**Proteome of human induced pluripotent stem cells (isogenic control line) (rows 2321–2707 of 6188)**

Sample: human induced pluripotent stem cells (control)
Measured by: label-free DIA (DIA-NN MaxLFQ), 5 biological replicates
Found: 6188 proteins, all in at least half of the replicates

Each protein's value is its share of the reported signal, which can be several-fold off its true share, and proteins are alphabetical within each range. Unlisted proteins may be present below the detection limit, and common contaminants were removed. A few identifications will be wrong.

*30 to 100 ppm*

| gene | protein name |
| --- | --- |
| ABCB10 | ATP-binding cassette sub-family B member 10, mitochondrial |
| ABCC1 | Multidrug resistance-associated protein 1 |
| ABHD17B | Alpha/beta hydrolase domain-containing protein 17B |
| ACADSB | Short/branched chain specific acyl-CoA dehydrogenase, mitochondrial |
| ACO1 | Cytoplasmic aconitate hydratase |
| ACOT1 | Acyl-coenzyme A thioesterase 1 |
| ACTR10 | Actin-related protein 10 |
| ADGRG2 | Adhesion G-protein coupled receptor G2 |
| AGFG1 | Arf-GAP domain and FG repeat-containing protein 1 |
| AGO2 | Protein argonaute-2 |
| AK1 | Adenylate kinase isoenzyme 1 |
| AKAP13 | A-kinase anchor protein 13 |
| AKAP17A | A-kinase anchor protein 17A |
| AKAP8L | A-kinase anchor protein 8-like |
| AKR7A2 | Aflatoxin B1 aldehyde reductase member 2 |
| ALDH16A1 | Aldehyde dehydrogenase family 16 member A1 |
| ANAPC7 | Anaphase-promoting complex subunit 7 |
| ANO10 | Anoctamin-10 |
| ANXA11 | Annexin A11 |
| ANXA3 | Annexin A3 |
| AP1M1 | AP-1 complex subunit mu-1 |
| AP1M2 | AP-1 complex subunit mu-2 |
| AP1S2 | AP-1 complex subunit sigma-2 |
| AP3M1 | AP-3 complex subunit mu-1 |
| AP3S1 | AP-3 complex subunit sigma-1 |
| ARF5 | ADP-ribosylation factor 5 |
| ARFGEF1 | Brefeldin A-inhibited guanine nucleotide-exchange protein 1 |
| ARHGAP1 | Rho GTPase-activating protein 1 |
| ARHGAP17 | Rho GTPase-activating protein 17 |
| ARHGEF1 | Rho guanine nucleotide exchange factor 1 |
| ARL5B | ADP-ribosylation factor-like protein 5B |
| ARMC6 | Armadillo repeat-containing protein 6 |
| ARMT1 | Damage-control phosphatase ARMT1 |
| ARRB2 | Beta-arrestin-2 |
| ARSL | Arylsulfatase L |
| ASCC3 | Activating signal cointegrator 1 complex subunit 3 |
| ASH2L | Set1/Ash2 histone methyltransferase complex subunit ASH2 |
| ASS1 | Argininosuccinate synthase |
| ATP2B1 | Plasma membrane calcium-transporting ATPase 1 |
| ATP6V0A1 | V-type proton ATPase 116 kDa subunit a 1 |
| ATP6V1C1 | V-type proton ATPase subunit C 1 |
| B3GNT7 | UDP-GlcNAc:betaGal beta-1,3-N-acetylglucosaminyltransferase 7 |
| C6orf132 | Uncharacterized protein C6orf132 |
| CCNB1 | G2/mitotic-specific cyclin-B1 |
| CCZ1B/CCZ1 | Vacuolar fusion protein CCZ1 homolog B |
| CD2BP2 | CD2 antigen cytoplasmic tail-binding protein 2 |
| CDC6 | Cell division control protein 6 homolog |
| CDK9 | Cyclin-dependent kinase 9 |
| CDKAL1 | Threonylcarbamoyladenosine tRNA methylthiotransferase |
| CECR2 | Chromatin remodeling regulator CECR2 |
| CEPT1 | Choline/ethanolaminephosphotransferase 1 |
| CHTOP | Chromatin target of PRMT1 protein |
| CIAO2B | Cytosolic iron-sulfur assembly component 2B |
| CIAPIN1 | Anamorsin |
| CKS1B | Cyclin-dependent kinases regulatory subunit 1 |
| CLCC1 | Chloride channel CLIC-like protein 1 |
| CLP1 | Polyribonucleotide 5'-hydroxyl-kinase Clp1 |
| CMPK1 | UMP-CMP kinase |
| CNOT10 | CCR4-NOT transcription complex subunit 10 |
| COA1 | Cytochrome c oxidase assembly factor 1 homolog |
| COG2 | Conserved oligomeric Golgi complex subunit 2 |
| COPS3 | COP9 signalosome complex subunit 3 |
| COPS4 | COP9 signalosome complex subunit 4 |
| COPS8 | COP9 signalosome complex subunit 8 |
| COQ5 | 2-methoxy-6-polyprenyl-1,4-benzoquinol methylase, mitochondrial |
| CPT1A | Carnitine O-palmitoyltransferase 1, liver isoform |
| CRABP2 | Cellular retinoic acid-binding protein 2 |
| CTPS2 | CTP synthase 2 |
| CTSA | Lysosomal protective protein |
| CUL2 | Cullin-2 |
| CUL3 | Cullin-3 |
| CUX1 | Protein CASP |
| CYP20A1 | Cytochrome P450 20A1 |
| CZIB | CXXC motif containing zinc binding protein |
| DAD1 | Dolichyl-diphosphooligosaccharide--protein glycosyltransferase subunit DAD1 |
| DBNL | Drebrin-like protein |
| DDAH2 | Putative hydrolase DDAH2 |
| DDX54 | ATP-dependent RNA helicase DDX54 |
| DDX56 | Probable ATP-dependent RNA helicase DDX56 |
| DHRS7 | Dehydrogenase/reductase SDR family member 7 |
| DIMT1 | Dimethyladenosine transferase |
| DIPK2A | Divergent protein kinase domain 2A |
| DLG1 | Disks large homolog 1 |
| DNAAF5 | Dynein axonemal assembly factor 5 |
| DR1 | Protein Dr1 |
| ECHDC1 | Ethylmalonyl-CoA decarboxylase |
| ECI1 | Enoyl-CoA delta isomerase 1, mitochondrial |
| EED | Polycomb protein EED |
| EHD4 | EH domain-containing protein 4 |
| EHMT1 | Histone-lysine N-methyltransferase EHMT1 |
| EI24 | Etoposide-induced protein 2.4 homolog |
| EIF2B1 | Translation initiation factor eIF2B subunit alpha |
| EMC3 | ER membrane protein complex subunit 3 |
| EMC4 | ER membrane protein complex subunit 4 |
| EMC6 | ER membrane protein complex subunit 6 |
| ENDOG | Endonuclease G, mitochondrial |
| ENO2 | Gamma-enolase |
| EOGT | EGF domain-specific O-linked N-acetylglucosamine transferase |
| EP300 | Histone acetyltransferase p300 |
| EPN1 | Epsin-1 |
| EPPK1 | Epiplakin |
| ERCC2 | General transcription and DNA repair factor IIH helicase subunit XPD |
| ERLEC1 | Endoplasmic reticulum lectin 1 |
| ERO1A | ERO1-like protein alpha |
| ESYT2 | Extended synaptotagmin-2 |
| EXOC1 | Exocyst complex component 1 |
| EXOSC5 | Exosome complex component RRP46 |
| EXOSC6 | Exosome complex component MTR3 |
| FADS1 | Acyl-CoA (8-3)-desaturase |
| FAM50A | Protein FAM50A |
| FAM98B | Protein FAM98B |
| FERMT2 | Fermitin family homolog 2 |
| FN1 | Fibronectin |
| FNDC3B | Fibronectin type III domain-containing protein 3B |
| FTSJ1 | tRNA (cytidine(32)/guanosine(34)-2'-O)-methyltransferase |
| FUCA2 | Plasma alpha-L-fucosidase |
| GATC | Glutamyl-tRNA(Gln) amidotransferase subunit C, mitochondrial |
| GCC2 | GRIP and coiled-coil domain-containing protein 2 |
| GDE1 | Glycerophosphodiester phosphodiesterase 1 |
| GLMP | Glycosylated lysosomal membrane protein |
| GMFB | Glia maturation factor beta |
| GMPPA | Mannose-1-phosphate guanylyltransferase regulatory subunit alpha |
| GNS | N-acetylglucosamine-6-sulfatase |
| GOLGA4 | Golgin subfamily A member 4 |
| GOLPH3L | Golgi phosphoprotein 3-like |
| GPAT4 | Glycerol-3-phosphate acyltransferase 4 |
| GPX4 | Phospholipid hydroperoxide glutathione peroxidase GPX4 |
| GTF3C3 | General transcription factor 3C polypeptide 3 |
| GTPBP8 | GTP-binding protein 8 |
| H2AC21 | Histone H2A type 2-B |
| HAGH | Hydroxyacylglutathione hydrolase, mitochondrial |
| HBS1L | HBS1-like protein |
| HDHD3 | Haloacid dehalogenase-like hydrolase domain-containing protein 3 |
| HECTD1 | E3 ubiquitin-protein ligase HECTD1 |
| HGH1 | Protein HGH1 homolog |
| HOMER1 | Homer protein homolog 1 |
| HPRT1 | Hypoxanthine-guanine phosphoribosyltransferase |
| HPSE | Heparanase |
| HSPA13 | Heat shock 70 kDa protein 13 |
| IBA57 | Iron-sulfur cluster assembly factor IBA57, mitochondrial |
| IGSF1 | Immunoglobulin superfamily member 1 |
| IK | Protein Red |
| INTS13 | Integrator complex subunit 13 |
| IRGQ | Immunity-related GTPase family Q protein |
| IST1 | IST1 homolog |
| ITGA2 | Integrin alpha-2 |
| ITSN1 | Intersectin-1 |
| KCMF1 | E3 ubiquitin-protein ligase KCMF1 |
| KCTD5 | BTB/POZ domain-containing protein KCTD5 |
| KDM3B | Lysine-specific demethylase 3B |
| KIF11 | Kinesin-like protein KIF11 |
| KIF20A | Kinesin-like protein KIF20A |
| KIF20B | Kinesin-like protein KIF20B |
| KIF2A | Kinesin-like protein KIF2A |
| KMT2B | Histone-lysine N-methyltransferase 2B |
| L2HGDH | L-2-hydroxyglutarate dehydrogenase, mitochondrial |
| LIMA1 | LIM domain and actin-binding protein 1 |
| LLGL2 | LLGL scribble cell polarity complex component 2 |
| LMAN2L | VIP36-like protein |
| LPP | Lipoma-preferred partner |
| LTV1 | Protein LTV1 homolog |
| LUC7L3 | Luc7-like protein 3 |
| MAK16 | Protein MAK16 homolog |
| MARK2 | Serine/threonine-protein kinase MARK2 |
| MAZ | Myc-associated zinc finger protein |
| MB21D2 | Nucleotidyltransferase MB21D2 |
| MCTS1 | Malignant T-cell-amplified sequence 1 |
| MCUB | Calcium uniporter regulatory subunit MCUb, mitochondrial |
| MDK | Midkine |
| MED1 | Mediator of RNA polymerase II transcription subunit 1 |
| MED15 | Mediator of RNA polymerase II transcription subunit 15 |
| MED22 | Mediator of RNA polymerase II transcription subunit 22 |
| MEST | Mesoderm-specific transcript homolog protein |
| MFF | Mitochondrial fission factor |
| MID1IP1 | Mid1-interacting protein 1 |
| MME | Neprilysin |
| MMUT | Methylmalonyl-CoA mutase, mitochondrial |
| MORF4L2 | Mortality factor 4-like protein 2 |
| MOV10 | Helicase MOV-10 |
| MRFAP1 | MORF4 family-associated protein 1 |
| MRPL10 | Large ribosomal subunit protein uL10m |
| MRPL30 | Large ribosomal subunit protein uL30m |
| MRPL52 | Large ribosomal subunit protein mL52 |
| MRPL55 | Large ribosomal subunit protein mL55 |
| MRPS10 | Small ribosomal subunit protein uS10m |
| MT-ATP8 | ATP synthase F(0) complex subunit 8 |
| MTARC1 | Mitochondrial amidoxime-reducing component 1 |
| MTG1 | Mitochondrial ribosome-associated GTPase 1 |
| MTOR | Serine/threonine-protein kinase mTOR |
| MTPAP | Poly(A) RNA polymerase, mitochondrial |
| MVD | Diphosphomevalonate decarboxylase |
| MYO1B | Unconventional myosin-Ib |
| NAV1 | Neuron navigator 1 |
| NBAS | NBAS subunit of NRZ tethering complex |
| NCAPD2 | Condensin complex subunit 1 |
| NCAPG | Condensin complex subunit 3 |
| NCBP1 | Nuclear cap-binding protein subunit 1 |
| NCBP2 | Nuclear cap-binding protein subunit 2 |
| NDUFA12 | NADH dehydrogenase [ubiquinone] 1 alpha subcomplex subunit 12 |
| NDUFB11 | NADH dehydrogenase [ubiquinone] 1 beta subcomplex subunit 11, mitochondrial |
| NDUFB3 | NADH dehydrogenase [ubiquinone] 1 beta subcomplex subunit 3 |
| NDUFB7 | NADH dehydrogenase [ubiquinone] 1 beta subcomplex subunit 7 |
| NDUFC2 | NADH dehydrogenase [ubiquinone] 1 subunit C2 |
| NDUFS8 | NADH dehydrogenase [ubiquinone] iron-sulfur protein 8, mitochondrial |
| NEPRO | Nucleolus and neural progenitor protein |
| NIBAN2 | Protein Niban 2 |
| NIT2 | Omega-amidase NIT2 |
| NOA1 | Nitric oxide-associated protein 1 |
| NOC3L | Nucleolar complex protein 3 homolog |
| NOL6 | Nucleolar protein 6 |
| NOMO1 | BOS complex subunit NOMO1 |
| NOP10 | H/ACA ribonucleoprotein complex subunit 3 |
| NOP53 | Ribosome biogenesis protein NOP53 |
| NQO1 | NAD(P)H dehydrogenase [quinone] 1 |
| NRDC | Nardilysin |
| NSUN4 | 5-cytosine rRNA methyltransferase NSUN4 |
| NUFIP2 | FMR1-interacting protein NUFIP2 |
| NXN | Nucleoredoxin |
| OGFOD1 | Prolyl 3-hydroxylase OGFOD1 |
| ORC6 | Origin recognition complex subunit 6 |
| OS9 | Protein OS-9 |
| OSBP | Oxysterol-binding protein 1 |
| P3H3 | Prolyl 3-hydroxylase 3 |
| PAK1IP1 | p21-activated protein kinase-interacting protein 1 |
| PAK2 | Serine/threonine-protein kinase PAK 2 |
| PALS1 | Protein PALS1 |
| PARS2 | Probable proline--tRNA ligase, mitochondrial |
| PCCB | Propionyl-CoA carboxylase beta chain, mitochondrial |
| PCSK9 | Proprotein convertase subtilisin/kexin type 9 |
| PDAP1 | 28 kDa heat- and acid-stable phosphoprotein |
| PDS5B | Sister chromatid cohesion protein PDS5 homolog B |
| PGPEP1 | Pyroglutamyl-peptidase 1 |
| PHACTR4 | Phosphatase and actin regulator 4 |
| PHF6 | PHD finger protein 6 |
| PIP4K2A | Phosphatidylinositol 5-phosphate 4-kinase type-2 alpha |
| PIP5K1A | Phosphatidylinositol 4-phosphate 5-kinase type-1 alpha |
| PIPOX | Peroxisomal sarcosine oxidase |
| PKP2 | Plakophilin-2 |
| POLA2 | DNA polymerase alpha subunit B |
| POLD2 | DNA polymerase delta subunit 2 |
| PPIH | Peptidyl-prolyl cis-trans isomerase H |
| PPIL1 | Peptidyl-prolyl cis-trans isomerase-like 1 |
| PPIL4 | Peptidyl-prolyl cis-trans isomerase-like 4 |
| PPP1R10 | Serine/threonine-protein phosphatase 1 regulatory subunit 10 |
| PPP2R1B | Serine/threonine-protein phosphatase 2A 65 kDa regulatory subunit A beta isoform |
| PPP2R5D | Serine/threonine-protein phosphatase 2A 56 kDa regulatory subunit delta isoform |
| PPP4C | Serine/threonine-protein phosphatase 4 catalytic subunit |
| PPP5C | Serine/threonine-protein phosphatase 5 |
| PPP6R3 | Serine/threonine-protein phosphatase 6 regulatory subunit 3 |
| PRIM1 | DNA primase small subunit |
| PRIM2 | DNA primase large subunit |
| PRPS2 | Ribose-phosphate pyrophosphokinase 2 |
| PRRC1 | Protein PRRC1 |
| PSMD5 | 26S proteasome non-ATPase regulatory subunit 5 |
| PSMD9 | 26S proteasome non-ATPase regulatory subunit 9 |
| PSME4 | Proteasome activator complex subunit 4 |
| PTGR1 | Prostaglandin reductase 1 |
| PTK2 | Focal adhesion kinase 1 |
| PTPN23 | Tyrosine-protein phosphatase non-receptor type 23 |
| PUS1 | Pseudouridylate synthase 1 homolog |
| PYGB | Glycogen phosphorylase, brain form |
| QPCTL | Glutaminyl-peptide cyclotransferase-like protein |
| QRSL1 | Glutamyl-tRNA(Gln) amidotransferase subunit A, mitochondrial |
| RAB23 | Ras-related protein Rab-23 |
| RAB3GAP1 | Rab3 GTPase-activating protein catalytic subunit |
| RAB3GAP2 | Rab3 GTPase-activating protein non-catalytic subunit |
| RABEPK | Rab9 effector protein with kelch motifs |
| RABL3 | Rab-like protein 3 |
| RBM47 | RNA-binding protein 47 |
| RCC1 | Regulator of chromosome condensation |
| RDX | Radixin |
| REEP4 | Receptor expression-enhancing protein 4 |
| RFC1 | Replication factor C subunit 1 |
| RHEB | GTP-binding protein Rheb |
| RIOK2 | Serine/threonine-protein kinase RIO2 |
| RNF114 | E3 ubiquitin-protein ligase RNF114 |
| RNMT | mRNA cap guanine-N(7) methyltransferase |
| RNPEP | Aminopeptidase B |
| RNPS1 | RNA-binding protein with serine-rich domain 1 |
| RPA3 | Replication protein A 14 kDa subunit |
| RPP38 | Ribonuclease P protein subunit p38 |
| RPP40 | Ribonuclease P protein subunit p40 |
| RPRD1B | Regulation of nuclear pre-mRNA domain-containing protein 1B |
| RRAGA | Ras-related GTP-binding protein A |
| RRM2 | Ribonucleoside-diphosphate reductase subunit M2 |
| RRP9 | U3 small nucleolar RNA-interacting protein 2 |
| RSL24D1 | Probable ribosome biogenesis protein RLP24 |
| S100A13 | Protein S100-A13 |
| SAFB | Scaffold attachment factor B1 |
| SAP130 | Histone deacetylase complex subunit SAP130 |
| SBDS | Ribosome maturation protein SBDS |
| SCAF8 | SR-related and CTD-associated factor 8 |
| SCO2 | Protein SCO2 homolog, mitochondrial |
| SCPEP1 | Retinoid-inducible serine carboxypeptidase |
| SEC16A | Protein transport protein Sec16A |
| SEC24D | Protein transport protein Sec24D |
| SEMA4B | Semaphorin-4B |
| SFXN2 | Sideroflexin-2 |
| SFXN5 | Sideroflexin-5 |
| SH3GLB1 | Endophilin-B1 |
| SH3GLB2 | Endophilin-B2 |
| SH3PXD2B | SH3 and PX domain-containing protein 2B |
| SKIC8 | Superkiller complex protein 8 |
| SLC27A3 | Long-chain fatty acid transport protein 3 |
| SLC30A1 | Proton-coupled zinc antiporter SLC30A1 |
| SLC30A9 | Proton-coupled zinc antiporter SLC30A9, mitochondrial |
| SLC35F6 | Solute carrier family 35 member F6 |
| SLC38A9 | Neutral amino acid transporter 9 |
| SLC44A1 | Choline transporter-like protein 1 |
| SLC44A2 | Choline transporter-like protein 2 |
| SMARCAD1 | SWI/SNF-related matrix-associated actin-dependent regulator of chromatin subfamily A containing DEAD/H box 1 |
| SMARCB1 | SWI/SNF-related matrix-associated actin-dependent regulator of chromatin subfamily B member 1 |
| SMC2 | Structural maintenance of chromosomes protein 2 |
| SNAP29 | Synaptosomal-associated protein 29 |
| SNRPE | Small nuclear ribonucleoprotein E |
| SOD2 | Superoxide dismutase [Mn], mitochondrial |
| SORD | Sorbitol dehydrogenase |
| SORT1 | Sortilin |
| SPART | Spartin |
| SPC24 | Kinetochore protein Spc24 |
| SPRYD4 | SPRY domain-containing protein 4 |
| SPTBN2 | Spectrin beta chain, non-erythrocytic 2 |
| SRFBP1 | Serum response factor-binding protein 1 |
| SRSF10 | Serine/arginine-rich splicing factor 10 |
| STAT1 | Signal transducer and activator of transcription 1-alpha/beta |
| STRN3 | Striatin-3 |
| STX5 | Syntaxin-5 |
| STXBP3 | Syntaxin-binding protein 3 |
| SUGP2 | SURP and G-patch domain-containing protein 2 |
| SUMF2 | Inactive C-alpha-formylglycine-generating enzyme 2 |
| SURF1 | Surfeit locus protein 1 |
| SURF6 | Surfeit locus protein 6 |
| SYMPK | Symplekin |
| TAB1 | TGF-beta-activated kinase 1 and MAP3K7-binding protein 1 |
| TAGLN2 | Transgelin-2 |
| TAMM41 | Phosphatidate cytidylyltransferase, mitochondrial |
| TATDN1 | Deoxyribonuclease TATDN1 |
| TBC1D23 | TBC1 domain family member 23 |
| TBCE | Tubulin-specific chaperone E |
| TBL2 | Transducin beta-like protein 2 |
| TET1 | Methylcytosine dioxygenase TET1 |
| TFG | Protein TFG |
| THOC7 | THO complex subunit 7 |
| THUMPD1 | THUMP domain-containing protein 1 |
| TMA16 | Translation machinery-associated protein 16 |
| TMA7 | Translation machinery-associated protein 7 |
| TMEM109 | Voltage-gated monoatomic cation channel TMEM109 |
| TMEM214 | Transmembrane protein 214 |
| TMEM63B | Mechanosensitive cation channel TMEM63B |
| TMT1A | Thiol S-methyltransferase TMT1A |
| TNPO3 | Transportin-3 |
| TOMM22 | Mitochondrial import receptor subunit TOM22 homolog |
| TPX2 | Targeting protein for Xklp2 |
| TRAFD1 | TRAF-type zinc finger domain-containing protein 1 |
| TRAPPC3 | Trafficking protein particle complex subunit 3 |
| TRIM59 | Tripartite motif-containing protein 59 |
| TTC4 | Tetratricopeptide repeat protein 4 |
| TTC9C | Tetratricopeptide repeat protein 9C |
| TTYH3 | Protein tweety homolog 3 |
| TUBG1 | Tubulin gamma-1 chain |
| TWSG1 | Twisted gastrulation protein homolog 1 |
| UBA3 | NEDD8-activating enzyme E1 catalytic subunit |
| UBA5 | Ubiquitin-like modifier-activating enzyme 5 |
| UBE2C | Ubiquitin-conjugating enzyme E2 C |
| UBL4A | Ubiquitin-like protein 4A |
| UBR5 | E3 ubiquitin-protein ligase UBR5 |
| UNC45A | Protein unc-45 homolog A |
| URB2 | Unhealthy ribosome biogenesis protein 2 homolog |
| USP28 | Ubiquitin carboxyl-terminal hydrolase 28 |
| VMP1 | Vacuole membrane protein 1 |
| VPS13C | Intermembrane lipid transfer protein VPS13C |
| VPS26A | Vacuolar protein sorting-associated protein 26A |
| VWA8 | von Willebrand factor A domain-containing protein 8 |
| WDR26 | WD repeat-containing protein 26 |
| WDR33 | pre-mRNA 3' end processing protein WDR33 |
| WDR45B | WD repeat domain phosphoinositide-interacting protein 3 |
| XPNPEP1 | Xaa-Pro aminopeptidase 1 |
| YKT6 | Synaptobrevin homolog YKT6 |
| ZCCHC8 | Zinc finger CCHC domain-containing protein 8 |
| ZDHHC13 | Palmitoyltransferase ZDHHC13 |
| ZDHHC20 | Palmitoyltransferase ZDHHC20 |
| ZNF358 | Zinc finger protein 358 |
| ZNF483 | Zinc finger protein 483 |
| ZNF516 | Zinc finger protein 516 |
| ZNF589 | Zinc finger protein 589 |
| ZNF668 | Zinc finger protein 668 |
| ZSCAN10 | Zinc finger and SCAN domain-containing protein 10 |